# Arabidopsis thaliana CYP706A1, Cytochrome P450, family 706, subfamily A, polypeptide 1

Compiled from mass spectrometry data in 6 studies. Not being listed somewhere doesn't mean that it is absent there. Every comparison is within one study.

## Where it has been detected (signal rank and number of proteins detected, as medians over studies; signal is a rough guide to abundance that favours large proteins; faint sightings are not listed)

- whole plant [#2300 of 10000 (1 study)]
- seedling [#2700 of 5800 (3 studies, 1200 to 3900)]

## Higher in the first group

- proUBQ10::sfGFP-MfnG (OMY-producing) vs wild type, in shoots of 14-day-old Arabidopsis thaliana seedlings grown on MS Gelzan plates: 1.8× (n=3)

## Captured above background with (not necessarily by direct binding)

- TurboID-ROP6 pull-down vs TurboID-YFP alone, both mock-treated, in streptavidin pull-downs from 7-day-old Arabidopsis thaliana seedlings expressing TurboID-Venus-ROP6 vs streptavidin pull-downs from 7-day-old Arabidopsis thaliana seedlings expressing TurboID-YFP: quantified only in ROP6 mock (n=3)